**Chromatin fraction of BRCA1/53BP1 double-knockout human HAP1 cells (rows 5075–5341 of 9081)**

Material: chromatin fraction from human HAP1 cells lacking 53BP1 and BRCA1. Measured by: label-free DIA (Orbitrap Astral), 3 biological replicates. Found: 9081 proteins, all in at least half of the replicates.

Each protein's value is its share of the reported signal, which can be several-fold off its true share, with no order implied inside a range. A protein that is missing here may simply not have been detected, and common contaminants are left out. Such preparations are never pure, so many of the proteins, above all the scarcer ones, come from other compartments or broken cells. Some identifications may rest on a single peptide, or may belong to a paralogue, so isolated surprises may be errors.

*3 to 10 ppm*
  ACTR5 (Actin-related protein 5): annotated in: nucleus and cytoplasm
  ACYP1 (Acylphosphatase-1)
  ADCY9 (Adenylate cyclase type 9): annotated in: cell membrane
  AEBP2 (Zinc finger protein AEBP2): annotated in: nucleus
  AGPAT5 (1-acyl-sn-glycerol-3-phosphate acyltransferase epsilon): annotated in: endoplasmic reticulum and nucleus
  ANAPC16 (Anaphase-promoting complex subunit 16): annotated in: cytoplasm and nucleus
  ANAPC5 (Anaphase-promoting complex subunit 5): annotated in: nucleus and cytoplasm
  ANKRD11 (Ankyrin repeat domain-containing protein 11): annotated in: nucleus
  AP1AR (AP-1 complex-associated regulatory protein): annotated in: Golgi and late endosome
  APAF1 (Apoptotic protease-activating factor 1): annotated in: cytoplasm
  APTX (Aprataxin): annotated in: nucleus and nucleoplasm
  ARAF (Serine/threonine-protein kinase A-Raf)
  ARG1 (Arginase-1): annotated in: cytoplasm and cytoplasmic granule
  ARHGAP18 (Rho GTPase-activating protein 18): annotated in: cytoplasm
  ARHGAP5 (Rho GTPase-activating protein 5): annotated in: cytoplasm and cell membrane
  ARHGEF2 (Rho guanine nucleotide exchange factor 2): annotated in: cytoplasm and cytoskeleton
  ARHGEF26 (Rho guanine nucleotide exchange factor 26): annotated in: cell projection and ruffle
  ASXL1 (Polycomb group protein ASXL1): annotated in: nucleus
  ATP6V1F (V-type proton ATPase subunit F): annotated in: cytoplasmic vesicle and secretory vesicle
  ATRN (Attractin): annotated in: cell membrane and secreted
  BAG3 (BAG family molecular chaperone regulator 3): annotated in: nucleus and cytoplasm
  BAIAP2 (BAR/IMD domain-containing adapter protein 2): annotated in: cytoplasm and membrane
  BICD1 (Protein bicaudal D homolog 1): annotated in: Golgi
  BRAT1 (Integrator complex assembly factor BRAT1): annotated in: nucleus and cytoplasm
  BRCA2 (Breast cancer type 2 susceptibility protein): annotated in: nucleus and cytoplasm
  BRIP1 (Fanconi anemia group J protein): annotated in: nucleus and cytoplasm
  CA5B (Carbonic anhydrase 5B, mitochondrial): annotated in: mitochondrion
  CACHD1 (VWFA and cache domain-containing protein 1): annotated in: membrane
  CAVIN1 (Caveolae-associated protein 1): annotated in: membrane and caveola
  CCDC127 (Coiled-coil domain-containing protein 127)
  CCDC167 (Coiled-coil domain-containing protein 167): annotated in: membrane
  CCDC22 (Coiled-coil domain-containing protein 22): annotated in: endosome and cytoplasm
  CCDC97 (Coiled-coil domain-containing protein 97): annotated in: nucleus
  CCNE2 (G1/S-specific cyclin-E2): annotated in: nucleus
  CEP135 (Centrosomal protein of 135 kDa): annotated in: cytoplasm and cytoskeleton
  CEP44 (Centrosomal protein of 44 kDa): annotated in: cytoplasm and cytoskeleton
  CEP72 (Centrosomal protein of 72 kDa): annotated in: cytoplasm and cytoskeleton
  CEP76 (Centrosomal protein of 76 kDa): annotated in: cytoplasm and cytoskeleton
  CFAP298 (Cilia- and flagella-associated protein 298): annotated in: cytoplasm and cytoskeleton
  CHAC2 (Glutathione-specific gamma-glutamylcyclotransferase 2): annotated in: cytoplasm and cytosol
  CHCHD1 (Small ribosomal subunit protein mS37): annotated in: mitochondrion and nucleus
  CLCN6 (H(+)/Cl(-) exchange transporter 6): annotated in: late endosome membrane
  CNOT6/CNOT6L (CCR4-NOT transcription complex subunit 6): annotated in: cytoplasm and nucleus
  CNPY3 (Protein canopy homolog 3): annotated in: endoplasmic reticulum
  COQ4 (Ubiquinone biosynthesis protein COQ4 homolog, mitochondrial): annotated in: mitochondrion
  COQ8B (Atypical kinase COQ8B, mitochondrial): annotated in: mitochondrion and cytoplasm
  CRABP1/CRABP2 (Cellular retinoic acid-binding protein 1): annotated in: cytoplasm
  CST3 (Cystatin-C): annotated in: secreted
  CTDP1 (RNA polymerase II subunit A C-terminal domain phosphatase): annotated in: nucleus and cytoplasm
  CUEDC2 (CUE domain-containing protein 2): annotated in: cytoplasm and nucleus
  CYBA (Cytochrome b-245 light chain): annotated in: cell membrane
  DAPK3 (Death-associated protein kinase 3): annotated in: nucleus and pml body
  DDB2 (DNA damage-binding protein 2): annotated in: nucleus and chromosome
  DIRAS1 (GTP-binding protein Di-Ras1): annotated in: cell membrane
  DMAC2 (Distal membrane-arm assembly complex protein 2): annotated in: mitochondrion
  DNAH1 (Dynein axonemal heavy chain 1): annotated in: cytoplasm and cytoskeleton
  DNAJC1 (DnaJ homolog subfamily C member 1): annotated in: endoplasmic reticulum and nucleus
  DNAJC17 (DnaJ homolog subfamily C member 17): annotated in: cytoplasm and nucleus
  DOP1A (Protein DOP1A): annotated in: Golgi
  DOT1L (Histone-lysine N-methyltransferase, H3 lysine-79 specific): annotated in: nucleus
  DPP7 (Dipeptidyl peptidase 2): annotated in: lysosome and cytoplasmic vesicle
  DPY30 (Protein dpy-30 homolog): annotated in: nucleus and Golgi
  ECD (Protein ecdysoneless homolog): annotated in: cytoplasm and nucleus
  EEPD1 (Endonuclease/exonuclease/phosphatase family domain-containing protein 1)
  EGLN1 (Egl nine homolog 1): annotated in: cytoplasm and nucleus
  EIF4EBP1 (Eukaryotic translation initiation factor 4E-binding protein 1): annotated in: cytoplasm and nucleus
  ELP2 (Elongator complex protein 2): annotated in: cytoplasm and nucleus
  ENDOD1 (Endonuclease domain-containing 1 protein): annotated in: secreted
  EP300 (Histone acetyltransferase p300): annotated in: cytoplasm and nucleus
  ERCC6 (DNA excision repair protein ERCC-6): annotated in: nucleus and chromosome
  ESPL1 (Separin): annotated in: cytoplasm and nucleus
  EXOC1 (Exocyst complex component 1): annotated in: midbody and midbody ring
  EXOC3 (Exocyst complex component 3): annotated in: cytoplasm and perinuclear region
  FA2H (Fatty acid 2-hydroxylase): annotated in: endoplasmic reticulum and microsome membrane
  FAM120C (Constitutive coactivator of PPAR-gamma-like protein 2)
  FAM234B (Protein FAM234B): annotated in: membrane and Golgi
  FGD4 (FYVE, RhoGEF and PH domain-containing protein 4): annotated in: cytoplasm and cytoskeleton
  FNDC10 (Fibronectin type III domain-containing protein 10): annotated in: membrane
  FOXA1 (Hepatocyte nuclear factor 3-alpha): annotated in: nucleus
  GALM (Galactose mutarotase): annotated in: cytoplasm
  GATD1 (Glutamine amidotransferase-like class 1 domain-containing protein 1): annotated in: secreted and early endosome
  GDPD1 (Lysophospholipase D GDPD1): annotated in: cytoplasm and membrane
  GLIPR2 (Golgi-associated plant pathogenesis-related protein 1): annotated in: Golgi
  GNG5/GNG5B (Guanine nucleotide-binding protein G(I)/G(S)/G(O) subunit gamma-5): annotated in: cell membrane
  GNL3L (Guanine nucleotide-binding protein-like 3-like protein): annotated in: nucleus and nucleolus
  GOLPH3L (Golgi phosphoprotein 3-like): annotated in: Golgi
  GORASP1 (Golgi reassembly-stacking protein 1): annotated in: Golgi and endoplasmic reticulum
  GPATCH4 (G patch domain-containing protein 4)
  GPRC5B (G-protein coupled receptor family C group 5 member B): annotated in: cell membrane and cytoplasmic vesicle membrane
  GPRIN1 (G protein-regulated inducer of neurite outgrowth 1): annotated in: cell membrane and cell projection
  GSN (Gelsolin): annotated in: cytoplasm and cytoskeleton
  GTF2A1 (Transcription initiation factor IIA subunit 1): annotated in: nucleus
  GTF2H3 (General transcription factor IIH subunit 3): annotated in: nucleus
  GUSB (Beta-glucuronidase): annotated in: lysosome
  HECTD4 (Probable E3 ubiquitin-protein ligase HECTD4): annotated in: membrane
  HERC4 (Probable E3 ubiquitin-protein ligase HERC4): annotated in: cytoplasm and cytosol
  HGFAC (Hepatocyte growth factor activator serine protease): annotated in: secreted
  HIKESHI (Protein Hikeshi): annotated in: cytoplasm and cytosol
  HOXC6/HOXB9/HOXC8/… (Homeobox protein Hox-C6): annotated in: nucleus
  HPS5 (BLOC-2 complex member HPS5): annotated in: cytoplasm and cytosol
  HS1BP3 (HCLS1-binding protein 3)
  HVCN1 (Voltage-gated hydrogen channel 1): annotated in: cell membrane and apical cell membrane
  IFIT5 (Interferon-induced protein with tetratricopeptide repeats 5): annotated in: cell projection and ruffle membrane
  IFT70B/IFT70A (Intraflagellar transport protein 70B): annotated in: cell projection and cilium
  ISG15 (Ubiquitin-like protein ISG15): annotated in: cytoplasm and secreted
  ITGA9 (Integrin alpha-9): annotated in: membrane
  JPH1 (Junctophilin-1): annotated in: cell membrane and endoplasmic reticulum
  JTB (Protein JTB): annotated in: membrane and mitochondrion
  KAT6A (Histone acetyltransferase KAT6A): annotated in: nucleus and nucleolus
  KCTD1 (BTB/POZ domain-containing protein KCTD1): annotated in: nucleus
  KCTD5 (BTB/POZ domain-containing protein KCTD5): annotated in: cytoplasm and cytosol
  KDM4A (Lysine-specific demethylase 4A): annotated in: nucleus
  KHDC4 (KH homology domain-containing protein 4): annotated in: nucleus and cytoplasm
  KIF3C (Kinesin-like protein KIF3C): annotated in: cytoplasm and cytoskeleton
  LDAF1 (Lipid droplet assembly factor 1): annotated in: endoplasmic reticulum and lipid droplet
  LDOC1 (Protein LDOC1): annotated in: nucleus
  LGR4 (Leucine-rich repeat-containing G-protein coupled receptor 4): annotated in: cell membrane
  LINGO1 (Leucine-rich repeat and immunoglobulin-like domain-containing nogo receptor-interacting protein 1): annotated in: cell membrane
  LMBRD2 (G-protein coupled receptor-associated protein LMBRD2): annotated in: cell membrane
  LRRC41 (Leucine-rich repeat-containing protein 41)
  LRRC45 (Leucine-rich repeat-containing protein 45): annotated in: cytoplasm and cytoskeleton
  LRRC8B (Volume-regulated anion channel subunit LRRC8B): annotated in: cell membrane and endoplasmic reticulum
  LTV1 (Protein LTV1 homolog): annotated in: cytoplasm
  LYPLA2 (Acyl-protein thioesterase 2): annotated in: cytoplasm
  MAD2L1BP (MAD2L1-binding protein): annotated in: nucleus and cytoplasm
  MAN1A2 (Mannosyl-oligosaccharide 1,2-alpha-mannosidase IB): annotated in: Golgi
  MAP7D1 (MAP7 domain-containing protein 1): annotated in: cytoplasm and cytoskeleton
  MASTL (Serine/threonine-protein kinase greatwall): annotated in: cytoplasm and cytoskeleton
  METTL17 (Ribosome assembly protein METTL17, mitochondrial): annotated in: mitochondrion
  METTL2B (tRNA N(3)-cytidine methyltransferase METTL2B): annotated in: cytoplasm
  MFSD5 (Molybdate-anion transporter): annotated in: cell membrane
  MIS18BP1 (Mis18-binding protein 1): annotated in: nucleus and chromosome
  MRFAP1L2 (MORF4 family associated protein 1 like 2)
  MSRA (Mitochondrial peptide methionine sulfoxide reductase): annotated in: mitochondrion and cytoplasm
  MSTO1 (Protein misato homolog 1): annotated in: mitochondrion and cytoplasm
  MTFP1 (Mitochondrial fission process protein 1): annotated in: mitochondrion
  MTR (Methionine synthase): annotated in: cytoplasm
  MYO9A (Unconventional myosin-IXa): annotated in: membrane and cytoplasm
  NAPRT (Nicotinate phosphoribosyltransferase): annotated in: cytoplasm and cytosol
  NAV3 (Neuron navigator 3): annotated in: nucleus
  NCEH1 (Neutral cholesterol ester hydrolase 1): annotated in: cell membrane and microsome
  NECAP1 (Adaptin ear-binding coat-associated protein 1): annotated in: cytoplasmic vesicle and clathrin-coated vesicle membrane
  NECTIN3 (Nectin-3): annotated in: cell membrane and postsynaptic cell membrane
  NEDD4 (E3 ubiquitin-protein ligase NEDD4): annotated in: cytoplasm and nucleus
  NISCH (Nischarin): annotated in: cell membrane and cytoplasm
  NIT1 (Deaminated glutathione amidase): annotated in: mitochondrion and cytoplasm
  NOPCHAP1 (NOP protein chaperone 1): annotated in: nucleus
  NOS1AP (Carboxyl-terminal PDZ ligand of neuronal nitric oxide synthase protein): annotated in: cell projection and filopodium
  NPAT (Protein NPAT): annotated in: nucleus and cajal body
  NUBPL (Iron-sulfur cluster transfer protein NUBPL): annotated in: mitochondrion
  NUDT10 (Diphosphoinositol polyphosphate phosphohydrolase 3-alpha): annotated in: cytoplasm
  NUDT4B/NUDT4 (Diphosphoinositol polyphosphate phosphohydrolase NUDT4B): annotated in: cytoplasm
  NXT1 (NTF2-related export protein 1): annotated in: nucleus and cytoplasm
  OBI1 (ORC ubiquitin ligase 1): annotated in: chromosome
  OPA3 (Optic atrophy 3 protein): annotated in: mitochondrion
  P4HTM (Transmembrane prolyl 4-hydroxylase): annotated in: endoplasmic reticulum
  PALM2AKAP2 (PALM2-AKAP2 fusion protein): annotated in: apical cell membrane
  PARP12 (Protein mono-ADP-ribosyltransferase PARP12): annotated in: nucleus and Golgi
  PARP14 (Protein mono-ADP-ribosyltransferase PARP14): annotated in: nucleus and cytoplasm
  PCIF1 (mRNA (2'-O-methyladenosine-N(6)-)-methyltransferase): annotated in: nucleus
  PDLIM2 (PDZ and LIM domain protein 2): annotated in: cytoplasm and nucleus
  PDSS2 (All trans-polyprenyl-diphosphate synthase PDSS2): annotated in: mitochondrion
  PDXP (Chronophin): annotated in: cytoplasm and cytosol
  PEX5 (Peroxisomal targeting signal 1 receptor): annotated in: cytoplasm and cytosol
  PGAP2 (Acyltransferase PGAP2): annotated in: Golgi
  PHC3 (Polyhomeotic-like protein 3): annotated in: nucleus
  PHF20 (PHD finger protein 20): annotated in: nucleus
  PHF20L1 (PHD finger protein 20-like protein 1): annotated in: nucleus
  PHF21A (PHD finger protein 21A): annotated in: nucleus
  PI4KB (Phosphatidylinositol 4-kinase beta): annotated in: endomembrane system and mitochondrion
  PIAS1/PIAS2 (E3 SUMO-protein ligase PIAS1): annotated in: nucleus and pml body
  PLA2G4A (Cytosolic phospholipase A2): annotated in: cytoplasm and Golgi
  PNISR (Arginine/serine-rich protein PNISR): annotated in: nucleus
  POGK (Pogo transposable element with KRAB domain): annotated in: nucleus
  POLE2 (DNA polymerase epsilon subunit 2): annotated in: nucleus
  POLG2 (DNA polymerase subunit gamma-2): annotated in: mitochondrion
  PPFIBP1/PPFIBP2 (Liprin-beta-1): annotated in: cytoplasm and cell cortex
  PPM1B (Protein phosphatase 1B): annotated in: cytoplasm and cytosol
  PPP2R2D (Serine/threonine-protein phosphatase 2A 55 kDa regulatory subunit B delta isoform): annotated in: cytoplasm
  PPP4R3B (Serine/threonine-protein phosphatase 4 regulatory subunit 3B): annotated in: cytoplasm and cytoskeleton
  PRR36 (Proline-rich protein 36)
  PRRC2B (Protein PRRC2B)
  PTPRA (Receptor-type tyrosine-protein phosphatase alpha): annotated in: cell membrane and cell junction
  PTPRG (Receptor-type tyrosine-protein phosphatase gamma): annotated in: membrane
  RABGAP1 (Rab GTPase-activating protein 1): annotated in: cytoplasm and cytosol
  RBM47 (RNA-binding protein 47): annotated in: nucleus and cytoplasm
  RBMS2 (RNA-binding motif, single-stranded-interacting protein 2): annotated in: nucleus
  RBPMS (RNA-binding protein with multiple splicing): annotated in: nucleus and cytoplasm
  RNF168 (E3 ubiquitin-protein ligase RNF168): annotated in: nucleus
  RNF170 (E3 ubiquitin-protein ligase RNF170): annotated in: endoplasmic reticulum
  RNF214 (RING finger protein 214)
  RPAP2 (Putative RNA polymerase II subunit B1 CTD phosphatase RPAP2): annotated in: cytoplasm and nucleus
  RPL38 (Large ribosomal subunit protein eL38): annotated in: cytoplasm
  RPP40 (Ribonuclease P protein subunit p40): annotated in: nucleus and nucleolus
  RPTOR (Regulatory-associated protein of mTOR): annotated in: lysosome and cytoplasm
  RWDD4 (RWD domain-containing protein 4)
  RXRB (Retinoic acid receptor RXR-beta): annotated in: nucleus and cytoplasm
  SAP30 (Histone deacetylase complex subunit SAP30): annotated in: nucleus
  SC5D (Lathosterol oxidase): annotated in: endoplasmic reticulum
  SECISBP2L (Selenocysteine insertion sequence-binding protein 2-like)
  SENP2 (Sentrin-specific protease 2): annotated in: nucleus and nuclear pore complex
  SENP6 (Sentrin-specific protease 6): annotated in: nucleus
  SGTB (Small glutamine-rich tetratricopeptide repeat-containing protein beta)
  SHC1 (SHC-transforming protein 1): annotated in: cytoplasm and cell junction
  SIRT1 (NAD-dependent protein deacetylase sirtuin-1): annotated in: nucleus and pml body
  SLC25A46 (Mitochondrial outer membrane protein SLC25A46): annotated in: mitochondrion
  SLC35B1 (Solute carrier family 35 member B1): annotated in: endoplasmic reticulum
  SLC38A2 (Sodium-coupled neutral amino acid symporter 2): annotated in: cell membrane
  SLC41A3 (Solute carrier family 41 member 3): annotated in: mitochondrion
  SLC49A4 (Solute carrier family 49 member 4): annotated in: lysosome
  SMAP2 (Stromal membrane-associated protein 2): annotated in: cytoplasm
  SNX33 (Sorting nexin-33): annotated in: cytoplasm and cytosol
  SNX9 (Sorting nexin-9): annotated in: cytoplasmic vesicle membrane and cell membrane
  SPATS2 (Spermatogenesis-associated serine-rich protein 2): annotated in: cytoplasm
  SPATS2L (SPATS2-like protein): annotated in: cytoplasm and nucleus
  SPOP (Speckle-type POZ protein): annotated in: nucleus and cytoplasm
  SRSF12 (Serine/arginine-rich splicing factor 12): annotated in: nucleus
  ST6GAL1 (Beta-galactoside alpha-2,6-sialyltransferase 1): annotated in: Golgi and secreted
  STARD7 (StAR-related lipid transfer protein 7, mitochondrial): annotated in: mitochondrion
  STEAP2 (Metalloreductase STEAP2): annotated in: endosome membrane and cell membrane
  STIM2 (Stromal interaction molecule 2): annotated in: endoplasmic reticulum
  STX1B (Syntaxin-1B): annotated in: membrane and nucleus
  TACC2 (Transforming acidic coiled-coil-containing protein 2): annotated in: cytoplasm and nucleus
  TAP2 (Antigen peptide transporter 2): annotated in: endoplasmic reticulum
  TBCC (Tubulin-specific chaperone C): annotated in: cytoplasm
  TDRD3 (Tudor domain-containing protein 3): annotated in: cytoplasm and nucleus
  TELO2 (Telomere length regulation protein TEL2 homolog): annotated in: cytoplasm and membrane
  TES (Testin): annotated in: cytoplasm and cell junction
  TEX2 (Testis-expressed protein 2): annotated in: endoplasmic reticulum and nucleus
  THAP12 (52 kDa repressor of the inhibitor of the protein kinase)
  THUMPD2 (U6 snRNA (guanine-N(2))-methyltransferase THUMPD2): annotated in: nucleus
  TIMM22 (Mitochondrial import inner membrane translocase subunit Tim22): annotated in: mitochondrion
  TM2D3 (TM2 domain-containing protein 3): annotated in: membrane
  TMBIM1 (Protein lifeguard 3): annotated in: membrane and lysosome
  TMEM126B (Complex I assembly factor TMEM126B, mitochondrial): annotated in: mitochondrion
  TMEM131 (Transmembrane protein 131): annotated in: membrane
  TMEM35B (Transmembrane protein 35B): annotated in: membrane
  TNRC18 (Trinucleotide repeat-containing gene 18 protein)
  TNRC6B (Trinucleotide repeat-containing gene 6B protein): annotated in: cytoplasm and p-body
  TRAPPC2/TRAPPC2B (Trafficking protein particle complex subunit 2): annotated in: cytoplasm and perinuclear region
  TRAPPC5 (Trafficking protein particle complex subunit 5): annotated in: Golgi and endoplasmic reticulum
  TRIT1 (tRNA dimethylallyltransferase): annotated in: mitochondrion and cytoplasm
  TTC13 (Tetratricopeptide repeat protein 13)
  TUFT1 (Tuftelin): annotated in: secreted
  TUSC3 (Dolichyl-diphosphooligosaccharide--protein glycosyltransferase subunit TUSC3): annotated in: endoplasmic reticulum
  TYRO3 (Tyrosine-protein kinase receptor TYRO3): annotated in: cell membrane
  UBAC1 (Ubiquitin-associated domain-containing protein 1): annotated in: cytoplasm
  UBE2Z (Ubiquitin-conjugating enzyme E2 Z): annotated in: cytoplasm and nucleus
  ULBP2/RAET1L/RAET1G (UL16-binding protein 2): annotated in: cell membrane and endoplasmic reticulum
  UNG (Uracil-DNA glycosylase): annotated in: mitochondrion and nucleus
  USP36 (Ubiquitin carboxyl-terminal hydrolase 36): annotated in: nucleus and nucleolus
  VAMP4 (Vesicle-associated membrane protein 4): annotated in: Golgi
  VMA22 (Vacuolar ATPase assembly protein VMA22): annotated in: endosome and lysosome
  VPS35L (VPS35 endosomal protein-sorting factor-like): annotated in: membrane and endosome
  VPS72 (Vacuolar protein sorting-associated protein 72 homolog): annotated in: nucleus
  VTI1A (Vesicle transport through interaction with t-SNAREs homolog 1A): annotated in: cytoplasmic vesicle and Golgi
  WASF1 (Actin-binding protein WASF1): annotated in: cytoplasm and cytoskeleton
  WASHC2A/WASHC2C (WASH complex subunit 2A): annotated in: early endosome membrane and cell membrane
  WDR20 (WD repeat-containing protein 20): annotated in: cytoplasm and nucleus
  WDR41 (WD repeat-containing protein 41): annotated in: cytoplasm
  WDTC1 (WD and tetratricopeptide repeats protein 1)
  ZC3H7B (Zinc finger CCCH domain-containing protein 7B): annotated in: nucleus
  ZCCHC17 (Zinc finger CCHC domain-containing protein 17): annotated in: nucleus and nucleolus
  ZNF445/ZNF195/ZNF813/… (Zinc finger protein 445): annotated in: nucleus
  ZNF512B (Zinc finger protein 512B): annotated in: nucleus
  ZNF593 (Zinc finger protein 593): annotated in: nucleus and nucleolus
  ZNHIT3 (Zinc finger HIT domain-containing protein 3): annotated in: cytoplasm and nucleus